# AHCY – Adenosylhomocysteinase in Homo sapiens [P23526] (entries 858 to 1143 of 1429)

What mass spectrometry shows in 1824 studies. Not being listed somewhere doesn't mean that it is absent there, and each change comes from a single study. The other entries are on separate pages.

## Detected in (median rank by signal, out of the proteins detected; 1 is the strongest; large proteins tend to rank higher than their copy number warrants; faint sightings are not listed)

* esophageal epithelium [#600 of 2500 (1 study)]
* BJ fibroblasts [#600 of 2500 (1 study)]
* cerebellar cortex [#400 of 1100 (2 studies, 350 to 460)]
* heart left ventricle [#670 of 3100 (5 studies, 510 to 1400)]
* HCT-15 cells [#920 of 5900 (2 studies, 420 to 1400)]
* proximal colon [#480 of 1600 (1 study)]
* N/TERT-1 keratinocytes [#1000 of 6900 (1 study)]
* femoral artery [#740 of 3600 (1 study)]
* type 1 skeletal muscle fibers [#540 of 1900 (1 study)]
* terminal ileum [#480 of 1500 (1 study)]
* bone marrow stromal stem cells [#760 of 3700 (1 study)]
* proximal tubular epithelial cells [#1000 of 6400 (1 study)]
* brain parenchyma [#300 of 570 (1 study)]
* MKN45 cells [#630 of 2400 (1 study)]
* peripheral nerve [#270 of 450 (1 study)]
* intestine [#630 of 2400 (2 studies, 620 to 630)]
* saliva [#360 of 770 (9 studies, middle half 310 to 420)]
* placental villi (Homo sapiens with Zika virus) [#740 of 3200 (1 study)]
* skeletal muscle fibers [#620 of 2200 (7 studies, 420 to 740)]
* myotubes [#680 of 2500 (3 studies, 200 to 740)]
* HSMM-C3 cells [#870 of 4100 (1 study)]
* gingiva [#510 of 1400 (1 study)]
* perirhinal cortex [#950 of 4900 (1 study)]
* right atrial appendage [#860 of 3900 (1 study)]
* leukocytes [#410 of 880 (1 study)]
* gingival crevicular fluid [#410 of 880 (1 study)]
* occipital artery [#890 of 4200 (1 study)]
* CA1 region of hippocampus [#1000 of 5300 (1 study)]
* infrarenal aorta [#670 of 2300 (1 study)]
* testicular peritubular cells [#700 of 2600 (2 studies, 560 to 840)]
* amygdala [#580 of 1700 (1 study)]
* medial ganglionic eminence [#380 of 760 (1 study)]
* lateral ganglionic eminence [#390 of 770 (1 study)]
* synovial fibroblasts [#890 of 4100 (2 studies, 630 to 1200)]
* wound fluid [#390 of 750 (1 study)]
* prefrontal cortex [#580 of 1600 (3 studies, 180 to 680)]
* blood platelets [#720 of 2600 (4 studies, 540 to 1300)]
* adipose-derived stem cells [#800 of 3100 (1 study)]
* menstrual blood-derived mesenchymal stem cells [#520 of 1300 (1 study)]
* sputum [#540 of 1400 (4 studies, 310 to 670)]
* cerebellar white matter [#430 of 890 (1 study)]
* left atrial appendage [#680 of 2200 (1 study)]
* type 2 skeletal muscle fibers [#640 of 1900 (1 study)]
* dental pulp [#430 of 870 (1 study)]
* interventricular septum [#1100 of 5400 (1 study)]
* appendix [#670 of 2000 (1 study)]
* infected red blood cells (Plasmodium falciparum with Homo sapiens) [#650 of 1900 (1 study)]
* dorsal subventricular zone [#420 of 770 (1 study)]
* HFE145 cells [#730 of 2400 (1 study)]
* placental villi [#850 of 3200 (1 study)]
* vitreous humor [#350 of 540 (1 study)]
* temporal cortex [#1100 of 4800 (2 studies, 880 to 1300)]
* striatum [#460 of 840 (1 study)]
* spinal cord [#460 of 820 (1 study)]
* amniotic fluid cells [#670 of 1800 (3 studies, 630 to 860)]
* metastatic tumor [#740 of 2100 (1 study)]
* myospheres [#810 of 2500 (1 study)]
* dental plaque (microbial community with Homo sapiens) [#820 of 2500 (1 study)]
* follicular fluid [#520 of 980 (1 study)]
* muscle-tendon tissue [#910 of 3000 (1 study)]
* amnion [#760 of 2100 (1 study)]
* bronchoalveolar lavage fluid (Homo sapiens with Severe acute respiratory syndrome coronavirus 2) [#450 of 720 (1 study)]
* oral squamous cell carcinoma tissue [#730 of 1700 (1 study)]
* skin dermal-epidermal junction [#560 of 920 (1 study)]
* CHME3 cells [#1100 of 3800 (1 study)]
* intervertebral disc (Homo sapiens with Mycobacterium tuberculosis) [#700 of 1400 (1 study)]
* bile duct [#990 of 2800 (2 studies, 500 to 1500)]
* HFF cells infected with parasites (Toxoplasma gondii with Homo sapiens) [#1200 of 4000 (1 study)]
* subplate [#550 of 830 (1 study)]
* cerebrospinal fluid [#690 of 1300 (2 studies, 590 to 800)]
* intervertebral disc [#720 of 1400 (1 study)]
* motor cortex [#1100 of 3000 (1 study)]
* pancreatic ductal adenocarcinoma xenograft (Homo sapiens with Mus musculus) [#1100 of 2800 (1 study)]
* aqueous humor [#820 of 1500 (2 studies, 670 to 970)]
* NUGC-4 cells [#1100 of 2300 (1 study)]
* ileal surface epithelium [#720 of 1100 (1 study)]
* SCC-25 cells [#1400 of 3300 (1 study)]
* outer annulus fibrosus [#1000 of 1500 (1 study)]
* HBLAK cells [#1300 of 2400 (1 study)]
* middle temporal gyrus [#1600 of 3200 (1 study)]
* sensorimotor cortex [#1700 of 3200 (1 study)]

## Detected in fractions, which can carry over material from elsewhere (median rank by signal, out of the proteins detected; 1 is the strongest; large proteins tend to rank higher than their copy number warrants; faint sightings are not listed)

* MDA-MB-231 cells, exosomes [#3 of 530 (1 study)]
* IMR-90 cells, soluble fraction [#44 of 7100 (1 study)]
* MDS-L cells, nucleus [#37 of 2400 (1 study)]
* MCF7 cells, cytosol [#22 of 810 (1 study)]
* MIHA cells, extracellular vesicles [#35 of 1800 (1 study)]
* MIA PaCa-2 cells, soluble fraction [#38 of 2000 (1 study)]
* MHCCLM3 cells, extracellular vesicles [#36 of 1500 (1 study)]
* Expi293F cells, extracellular vesicles [#51 of 2900 (1 study)]
* MHCC97L cells, extracellular vesicles [#38 of 1500 (1 study)]
* T cells, extracellular vesicles [#24 of 560 (1 study)]
* brain microvascular endothelial cells, culture medium [#44 of 1700 (1 study)]
* HEK293 cells, soluble fraction [#72 of 4300 (1 study)]
* SK-MEL-147 cells, extracellular vesicles [#25 of 500 (1 study)]
* retina, lysis buffer extract [#76 of 4400 (1 study)]
* HEK293F cells, cytoplasm [#89 of 5700 (1 study)]
* 786-O cells, extracellular vesicles [#31 of 690 (1 study)]
* pancreatic cancer cell lines, cell surface [#75 of 3600 (1 study)]
* HEK293F cells, cytosol [#72 of 2900 (1 study)]
* cerebral organoids, extracellular vesicles [#50 of 1300 (1 study)]
* Caco-2 cells, extracellular vesicles [#59 of 1700 (1 study)]
* intestinal organoids, culture medium [#14 of 92 (1 study)]
* U2OS cells, nucleus [#82 of 3100 (1 study)]
* placental mesenchymal stromal cells, extracellular vesicles [#44 of 880 (1 study)]
* BEAS-2B cells, cytoplasm [#93 of 3800 (1 study)]
* cingulate gyrus, sarkosyl-insoluble fraction [#50 of 1100 (1 study)]
* KE-37 cells, centrosomes [#85 of 3000 (1 study)]
* MHCC97L cells, culture medium [#52 of 1100 (1 study)]
* pancreatic cancer cell lines, culture medium [#86 of 2900 (2 studies, 49 to 120)]
* HCT116 cells, culture medium [#79 of 2400 (2 studies, 57 to 100)]
* U937 cells, culture medium [#75 of 2100 (1 study)]
* HepG2 cells, culture medium [#55 of 1100 (1 study)]
* HPDE cells, culture medium [#76 of 2000 (1 study)]
* HCT116 cells, extracellular vesicles [#60 of 1200 (2 studies, 28 to 93)]
* 16HBE14o- cells, extracellular vesicles [#50 of 830 (1 study)]
* LoVo cells, culture medium [#80 of 2100 (1 study)]
* induced pluripotent stem cells, culture medium [#69 of 1600 (1 study)]
* Huh7 cells, cytoplasm [#130 of 5700 (1 study)]
* SW480 cells, culture medium [#110 of 3700 (2 studies, 83 to 130)]
* COLO 205 cells, culture medium [#83 of 2200 (1 study)]
* retina, RIPA buffer extract [#120 of 4600 (1 study)]
* HT-29 cells, culture medium [#82 of 2200 (1 study)]
* spinal cord, synaptoneurosomes [#140 of 5500 (1 study)]
* RKO cells, culture medium [#87 of 2200 (1 study)]
* LoVo cells, extracellular vesicles [#83 of 2000 (1 study)]
* LS1034 cells, culture medium [#140 of 5700 (1 study)]
* PANC-1 cells, extracellular vesicles [#99 of 2500 (1 study)]
* MIA PaCa-2 cells, culture medium [#100 of 2600 (2 studies, 85 to 120)]
* SK-OV-3 cells, extracellular vesicles [#68 of 1200 (1 study)]
* HIPEC cells, extracellular vesicles (Homo sapiens with Human betaherpesvirus 5) [#96 of 2300 (1 study)]
* KM12L4a cells, culture medium [#110 of 2700 (1 study)]
* LAPC-4 cells, extracellular vesicles [#150 of 5600 (1 study)]
* C-33 A cells, cytoplasm [#100 of 2300 (1 study)]
* pancreatic ductal adenocarcinoma cells, secretome [#120 of 3100 (1 study)]
* JEG-3 cells, extracellular vesicles (Homo sapiens with Zika virus) [#86 of 1600 (1 study)]
* HT-29 cells, extracellular vesicles [#100 of 2300 (1 study)]
* amniotic epithelial cells, culture medium [#66 of 890 (1 study)]
* LNCaP cells, extracellular vesicles [#140 of 3800 (1 study)]
* MEG-01 cells, secretome [#110 of 2300 (1 study)]
* lung cancer cell lines, culture medium [#140 of 4100 (1 study)]
* MDA-MB-231 cells, cytosol [#150 of 4200 (1 study)]
* Caco-2 cells, culture medium [#100 of 2100 (2 studies, 84 to 120)]
* HUVEC, culture medium [#130 of 3100 (1 study)]
* PC-3 cells, extracellular vesicles [#110 of 2300 (2 studies, 79 to 140)]
* DiFi cells, extracellular nanoparticles [#83 of 1300 (1 study)]
* A431 cells, culture medium [#78 of 1100 (1 study)]
* retina, extracellular vesicles [#84 of 1300 (1 study)]
* SU-DHL-5 cells, chromatin [#140 of 3400 (1 study)]
* fibroblasts, cytosol [#180 of 6100 (1 study)]
* BxPC-3 cells, extracellular vesicles [#140 of 3600 (2 studies, 120 to 160)]
* SW480 cells, extracellular vesicles [#96 of 1600 (2 studies, 57 to 140)]
* Brodmann area 39 cortex, sarkosyl-insoluble fraction [#83 of 1200 (1 study)]
* THP-1 cells, culture medium [#110 of 2000 (1 study)]
* spinal microtissues, culture medium [#72 of 830 (1 study)]
* J82 cells, extracellular matrix [#52 of 430 (1 study)]
* ARPE-19 cells, extracellular vesicles [#100 of 1700 (1 study)]
* fibroblasts, cytosol (Homo sapiens with Murine respirovirus) [#200 of 5900 (1 study)]
* HCT116 cells, cytoplasm [#140 of 3000 (2 studies, 110 to 170)]
* pancreatic cancer cells, culture medium [#94 of 1300 (1 study)]
* COLO 205 cells, extracellular vesicles [#120 of 2100 (1 study)]
* HEK293 cells, cytosol [#120 of 2200 (2 studies, 54 to 200)]
* K562 cells, NP-40-soluble fraction [#200 of 5400 (1 study)]
* blood, depleted of abundant proteins [#72 of 710 (1 study)]
* HNSCC cell lines, culture medium [#150 of 3000 (1 study)]
* H522 cells, culture medium [#99 of 1300 (1 study)]
* angular gyrus, sarkosyl-insoluble fraction [#240 of 7500 (1 study)]
* K562 cells, extracellular vesicles [#120 of 1700 (2 studies, 100 to 130)]
* C91/PL cells, virions (Homo sapiens with Human T-lymphotropic virus 1) [#130 of 2100 (1 study)]
* MCF-7 cells, extracellular vesicles [#110 of 1500 (4 studies, 100 to 130)]
* SiHa cells, cytoplasm [#140 of 2200 (1 study)]
* HCC4018 cells, culture medium [#110 of 1500 (1 study)]
* iPSC-derived motor neurons, synaptosomes [#170 of 3300 (1 study)]
* virions (Zaire ebolavirus with Homo sapiens) [#170 of 3300 (1 study)]
* prostate cancer cells, culture medium [#180 of 3600 (2 studies, 130 to 230)]
* MDA-MB-231 cells, culture medium [#160 of 2700 (3 studies, 120 to 160)]
* glioblastoma cells, culture medium [#140 of 2300 (2 studies, 110 to 180)]
* MOLM-14 cells, extracellular vesicles [#160 of 2800 (1 study)]
* NCI-H2081 cells, culture medium [#120 of 1400 (1 study)]
* HIPEC cells, extracellular vesicles [#140 of 2200 (1 study)]
* 1411H cells, culture medium [#96 of 990 (1 study)]
* pancreatic cancer stem cells, culture medium [#110 of 1400 (1 study)]
* amniotic mesenchymal stem cells, culture medium [#95 of 970 (1 study)]
* seminal plasma, extracellular vesicles [#150 of 2200 (1 study)]
* pancreatic cancer cell lines, nucleus [#170 of 2800 (1 study)]
* kidney organoids, cellular fraction [#200 of 4100 (1 study)]
* Jurkat cells, extracellular vesicles [#180 of 3100 (2 studies, 93 to 260)]
* A549 cells, late endosomes (Homo sapiens with Influenza A virus) [#270 of 7200 (1 study)]
* DiFi cells, supermeres [#110 of 1100 (2 studies, 52 to 160)]
* hippocampus, lysis buffer extract [#210 of 4300 (1 study)]
* naive pluripotent stem cells, chromatin [#240 of 5600 (1 study)]
* JEG-3 cells, extracellular vesicles [#130 of 1600 (1 study)]
* HEK293T cells, microsomes [#260 of 6400 (1 study)]
* A549 cells, culture medium [#180 of 2900 (2 studies, 160 to 190)]
* PLB-985 cells, extracellular vesicles [#130 of 1500 (1 study)]
* BLaER1 cells, chromatin [#230 of 4800 (1 study)]
* colorectal cancer cell lines, culture medium [#210 of 4100 (1 study)]
* SUIT-2 cells, culture medium [#150 of 1900 (1 study)]
* breast adipose tissue, extracellular vesicles [#160 of 2300 (1 study)]
* PLB-985 cells, extracellular vesicles (Homo sapiens with Aspergillus fumigatus) [#140 of 1500 (1 study)]
* myotubes, culture medium [#170 of 2500 (1 study)]
* MDA-MB-468 cells, culture medium [#180 of 2400 (1 study)]
* SW1573 cells, culture medium [#110 of 970 (1 study)]
* AGS cells, extracellular vesicles (Homo sapiens with Helicobacter pylori) [#140 of 1600 (1 study)]
* MDA-MB-231 cells, sheddome supernatant [#160 of 2100 (1 study)]
* kidney organoids, extracellular matrix [#220 of 3500 (1 study)]
* brain microvascular endothelial cells, extracellular vesicles [#150 of 1500 (3 studies, 140 to 270)]
* amniotic fluid, extracellular vesicles [#240 of 4100 (2 studies, 130 to 350)]
* H1703 cells, culture medium [#120 of 1100 (1 study)]
* BxPC-3 cells, extracellular vesicles (Homo sapiens with Rattus norvegicus) [#120 of 960 (1 study)]
* keratinocytes, culture medium [#160 of 1600 (1 study)]
* HS-5 cells, culture medium [#170 of 1900 (1 study)]
* HT-1197 cells, amyloid fraction [#150 of 1500 (1 study)]
* HPDE6-C7 cells, cell-derived extracellular matrix [#92 of 570 (1 study)]
* LN-18 cells, culture medium [#88 of 510 (1 study)]
* colorectal cancer organoids, culture medium [#240 of 3700 (1 study)]
* bone marrow mesenchymal stem cells, culture medium [#120 of 870 (1 study)]
* HPDE H6c7 cells, culture medium [#88 of 510 (1 study)]
* MRC-5 cells, extracellular vesicles [#120 of 860 (2 studies, 48 to 180)]
* Man-13 embryonic stem cells, culture medium [#190 of 2300 (1 study)]
* keratinocytes, integrin adhesion complexes [#150 of 1500 (1 study)]
* HD-MB03 cells, nucleus [#190 of 2200 (1 study)]
* engineered vascular tissue, ECM-enriched extract (guanidine) [#370 of 7800 (1 study)]
* breast cancer bone metastatic cells, Dact1 condensates [#140 of 1100 (1 study)]
* brain, total lysate [#140 of 1100 (1 study)]
* T24 cells, extracellular matrix [#130 of 880 (1 study)]
* iPSC-derived astrocytes, extracellular vesicles [#260 of 3600 (1 study)]
* neutrophils, cytosol [#130 of 980 (2 studies, 130 to 140)]
* H1975 cells, culture medium [#130 of 920 (2 studies, 120 to 140)]
* brain microvascular endothelial cells, extracellular vesicles (Homo sapiens with Escherichia coli) [#150 of 1200 (1 study)]
* K562 cells, lysosomal insoluble fraction [#260 of 3600 (1 study)]
* HaCaT cells, culture medium [#130 of 890 (2 studies)]
* NBL-S cells, plasma membrane [#310 of 4800 (1 study)]
* BxPC-3 cells, culture medium [#220 of 2600 (1 study)]
* HBEC34-KT cells, culture medium [#160 of 1400 (1 study)]
* MDA-MB-231 cells, extracellular vesicles [#200 of 1900 (5 studies, 86 to 310)]
* 16HBE14o- cells, microvesicles [#280 of 3800 (1 study)]
* L363 cells, cell surface [#240 of 3000 (1 study)]
* activated naive B cells, cytoplasm [#110 of 560 (1 study)]
* red blood cells, membranes [#150 of 1100 (1 study)]
* N/TERT keratinocytes, culture medium [#120 of 740 (1 study)]
* T128 cells, cell surface [#240 of 2800 (1 study)]
* HEK293 cells, extracellular vesicles [#130 of 770 (1 study)]
* HEK293T cells, extracellular vesicles [#220 of 2300 (4 studies, 180 to 330)]
* SupT1 cells, virions (Homo sapiens with Human immunodeficiency virus 1) [#90 of 370 (1 study)]
* breast cancer cell lines, culture medium [#180 of 1500 (1 study)]
* HBEC3-KT cells, culture medium [#100 of 460 (1 study)]
* engineered vascular tissue, soluble extract [#430 of 8100 (1 study)]
* Huh7 cells, culture medium [#180 of 1400 (1 study)]
* HUVEC, extracellular matrix deposit [#200 of 1700 (1 study)]
* fetal cortex cerebroids, cellular CHAPS-soluble fraction [#250 of 2700 (1 study)]
* umbilical vein endothelial cells, mitochondria (Homo sapiens with Acinetobacter baumannii) [#240 of 2600 (1 study)]
* HEK293 cells, culture medium [#210 of 1900 (2 studies, 100 to 320)]
* HepaRG cells, culture medium [#120 of 640 (1 study)]
* brain, extracellular vesicles [#240 of 2400 (2 studies, 180 to 310)]
* red blood cells, membrane vesicles [#100 of 410 (1 study)]
* tumoroids, culture medium [#140 of 760 (1 study)]
* PANC-1 cells, culture medium [#230 of 2200 (2 studies, 220 to 250)]
* AGS cells, extracellular vesicles [#190 of 1400 (1 study)]
* primary hepatocytes, culture medium [#150 of 870 (1 study)]
* NCI-H358 tumoroids, extracellular matrix extract [#250 of 2500 (1 study)]
* cancer-associated fibroblasts, culture medium [#320 of 4100 (1 study)]
* liver, RIPA-soluble fraction [#240 of 2200 (1 study)]
* pancreatic stellate cells, culture medium [#240 of 2100 (1 study)]
* H3255 cells, culture medium [#150 of 840 (1 study)]
* 16HBE14o- cells, microvesicles (Homo sapiens with Mycobacteroides abscessus) [#350 of 4500 (1 study)]
* A549 cells, early endosomes (Homo sapiens with Influenza A virus) [#450 of 7400 (1 study)]
* white matter, extracellular vesicles [#310 of 3500 (1 study)]
* foreskin fibroblasts, cytoplasm [#410 of 5900 (1 study)]
* cerebral cortex, synaptoneurosomes [#390 of 5400 (1 study)]
* HEK293T cells, lysosomes [#280 of 2700 (1 study)]
* RPE1 cells, DNA-protein cross-links [#260 of 2200 (1 study)]
* neuroblastoma tumoroids, culture medium [#190 of 1200 (1 study)]
* neuroblastoma xenograft, plasma membrane [#360 of 4300 (1 study)]
* THP-1 macrophages, culture medium [#180 of 1100 (2 studies, 180 to 190)]
* placenta, culture medium [#110 of 360 (1 study)]
* MCF7 cells, nucleus [#180 of 980 (1 study)]
* H1650 cells, culture medium [#150 of 730 (1 study)]
* glomerulus, cellular fraction [#280 of 2300 (1 study)]
* hippocampus, RIPA buffer extract [#380 of 4200 (1 study)]
* virions (Human betaherpesvirus 5 with Homo sapiens) [#280 of 2300 (2 studies, 260 to 300)]
* hemodialysis filter membrane eluate, eluate [#190 of 1000 (1 study)]
* NGP cells, plasma membrane [#430 of 5500 (1 study)]
* bronchial epithelial cells, mucus [#370 of 4000 (1 study)]
* HEK293T cells, culture medium [#230 of 1600 (1 study)]
* H1299 cells, nuclear inclusions [#340 of 3300 (1 study)]
* iPSC-derived astrocytes, culture medium [#330 of 3100 (1 study)]